**Aspartate carbamoyltransferase catalytic subunit (pyrB), Helicobacter pylori**

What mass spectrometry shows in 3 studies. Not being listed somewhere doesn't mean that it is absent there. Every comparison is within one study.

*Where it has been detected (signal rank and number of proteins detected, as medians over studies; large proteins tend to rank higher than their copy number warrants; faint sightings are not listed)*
- cultured cells — no. 700 of 1100 (3 studies, 580 to 940)

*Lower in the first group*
- trypsin shaving vs no trypsin, 10 min, unfixed cells, in shaving supernatant of live Helicobacter pylori strain J99 cells: 1.9× (n=4)
- trypsin shaving vs no trypsin, 20 min, unfixed cells, in shaving supernatant of live Helicobacter pylori strain J99 cells: 1.9× (n=4)
- trypsin shaving vs no trypsin, 30 min, unfixed cells, in shaving supernatant of live Helicobacter pylori strain J99 cells: 2.1× (n=4)